Protein content of FACS-sorted lung endothelial cells from adult mice [1-300 of 902]

Lung endothelial cells from adult mice of both sexes were purified by fluorescence-activated cell sorting. The animals carried a tamoxifen-inducible endothelial Cre (Cdh5-CreERT2) and floxed Bag3, an HSP70 co-chaperone gene. They were treated with vehicle, so Bag3 expression was retained.

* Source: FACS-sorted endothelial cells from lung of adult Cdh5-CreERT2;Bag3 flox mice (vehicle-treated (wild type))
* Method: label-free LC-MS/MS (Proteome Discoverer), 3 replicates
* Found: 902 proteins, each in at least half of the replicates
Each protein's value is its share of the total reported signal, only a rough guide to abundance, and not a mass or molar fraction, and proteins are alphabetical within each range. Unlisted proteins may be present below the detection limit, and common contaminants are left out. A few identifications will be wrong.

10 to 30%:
* H2bc14

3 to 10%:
* H4c1
* Hist2h2aa1

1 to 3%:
* Actb
* Cavin1
* Eci1
* H1-4
* Myh9
* Sptan1
* Sptbn1
* Vim

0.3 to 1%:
* Aldh2
* Aldh9a1
* Anxa2
* Anxa3
* Anxa5
* Atp5f1a
* Atp5f1b
* Calm2/Calm3/Calm1
* Cav1
* Cavin2
* Cbr2
* Cltc
* Dpysl2
* Dsp
* Eef1a1
* Ehd1
* Ehd2
* Ehd4
* H1-0
* H1-2
* H2az1
* H3c14
* Hnrnpa2b1
* Hsp90ab1
* Hsp90b1
* Hspa5
* Hspa8
* Ilf3
* Jup
* Lmna
* Lmnb1
* Msn
* Myl6
* Pdia3
* Plec
* Ppia
* Prdx1
* Tln1
* Tpm3-rs7
* Tuba1b
* Tubb4b
* Vcl
* Ywhae

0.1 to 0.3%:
* Ace
* Aco2
* Actn4
* Ahnak
* Anxa6
* Apoa1
* Arhgdia
* Atp1a1
* Calr
* Cav2
* Cd36
* Cfl1
* Ckap4
* Ctnna1
* Ctnnd1
* Cyb5a
* Cyb5r3
* Cyp4b1
* Ddx17
* Dync1h1
* Eef2
* Eno1
* Fabp5
* Flna
* Flnb
* Fmo1
* Gapdh
* Glud1
* Gnai2
* Gstm1
* H1-5
* Hadha
* Hmgb1
* Hnrnpa3
* Hnrnph1
* Hnrnpk
* Hnrnpm
* Hnrnpr
* Hnrnpu
* Hspa12b
* Hspd1
* Iqgap1
* Itgb1
* Krt19
* Lamc1
* Lmnb2
* Macroh2a1
* Mdh2
* Myh6
* Myl12a
* Myo1c
* Ncl
* Nherf2
* P4hb
* Pkm
* Podxl
* Prx
* Rab11b
* Rap1a
* Rasip1
* Rps27a
* Serpinc1
* Serpinh1
* Sod1
* Tgm2
* Tjp1
* Tmpo
* Tubb5
* Vat1
* Vcp
* Vdac1
* Ywhaz

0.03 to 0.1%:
* A2m
* Abcb1a
* Acadl
* Acat1
* Actn1
* Actr3
* Adgre5
* Aldoa
* Alyref
* Anp32a
* Anxa1
* Anxa7
* Arf3
* Arg1
* Atp2a3
* Ca4
* Calcrl
* Calu
* Canx
* Cap1
* Capn2
* Capza1
* Capza2
* Cat
* Cbx1
* Cct2
* Cct3
* Cd47
* Cdh5
* Clic1
* Clic4
* Clic5
* Cs
* Ctnnb1
* Cyc1
* Cycs
* Cyp2d22
* Ddah1
* Ddost
* Ddx39b
* Ddx5
* Dhx9
* Eef1g
* Eif4a1
* Elavl1
* Entpd1
* Ephx1
* Erp44
* Esyt1
* Etfb
* Fubp1
* Fus
* Ganab
* Gdi2
* Gimap4
* H2-D1
* Hadhb
* Hk1
* Hmgb2
* Hnrnpa1
* Hnrnpab
* Hnrnpc
* Hnrnpd
* Hnrnpl
* Hspa9
* Hspb1
* Hyou1
* Icam2
* Idh2
* Immt
* Itga1
* Itih2
* Khsrp
* Lama5
* Lamb2
* Lcp1
* Ldha
* Lrrc59
* Lyn
* Macroh2a2
* Maoa
* Mapk3
* Myzap
* Nme1
* Numa1
* Ogdh
* Pabpc1
* Pdia4
* Pdia6
* Pecam1
* Pgk1
* Phb1
* Ppib
* Ppm1f
* Ppp2r1a
* Prdx2
* Prdx3
* Prdx6
* Prpf8
* Psma3
* Psma5
* Psma6
* Psma7
* Psme1
* Ptbp1
* Purb
* Rab1a
* Rab7a
* Raly
* Ran
* Rdx
* Rpl12
* Rpl17
* Rpl6
* Rpl7a
* Rplp2
* Rpn1
* Rps13
* Rps15a
* Rps2
* Rps20
* Rps25
* Rps3
* Rps4x
* Rps8
* Rps9
* Rpsa
* Samhd1
* Scn7a
* Septin11
* Septin2
* Sf3b3
* Sfpq
* Slc25a3
* Slc25a4
* Slc25a5
* Smc1a
* Smc3
* Srsf1
* Srsf2
* Srsf3
* Srsf5
* Srsf7
* Tapbp
* Tjp2
* Tkt
* Tmed10
* Tpm4
* Tubb2a
* Uba1
* Uqcrc1
* Uqcrc2
* Vdac2
* Vps35
* Wars1
* Xdh

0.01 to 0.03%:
* Atp2a2
* Atp5f1c
* Decr1
* Dld
* Dlst
* Got2
* Hnrnpf
* Hnrnpul2
* Nid1
* Pakap
* Rab5c
* Rpl10a
* Rpl11
* Rpl23a
* Rpl4
* Rplp0
* Snrpd3
* Tns1

Lung capillaries are rich in caveolae, and caveolae-associated Cavin1 and Cavin2 appear near the top alongside the EH-domain proteins Ehd1 and Ehd4 and several annexins. Carbonyl reductase 2 (Cbr2) is best known from lung epithelium, so some epithelial carry-over is possible.